PARVA – Uncharacterized protein in Gallus gallus

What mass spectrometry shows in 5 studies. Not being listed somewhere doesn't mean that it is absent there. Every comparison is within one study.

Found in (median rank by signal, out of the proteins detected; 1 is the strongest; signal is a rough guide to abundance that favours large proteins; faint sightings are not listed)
embryonic fibroblasts  #710 of 2300 (1 study)
chondrogenic micromass culture  #1500 of 5900 (1 study)
bursa of Fabricius (Gallus gallus with Reticuloendotheliosis virus)  #2800 of 5600 (1 study)
liver  #2900 of 5300 (1 study)

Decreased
chondrogenic micromass cultures from chicken embryonic limb bud chondroprogenitor cells; day 15 vs day 1 of chondrogenic culture: 2.1x (n=3)
chondrogenic micromass cultures from chicken embryonic limb bud chondroprogenitor cells; day 6 vs day 1 of chondrogenic culture: 1.6x (n=3)

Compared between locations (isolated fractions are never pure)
Gallus gallus embryo cells; migrasomes (collagen) vs cell body: 1.4x higher (n=3)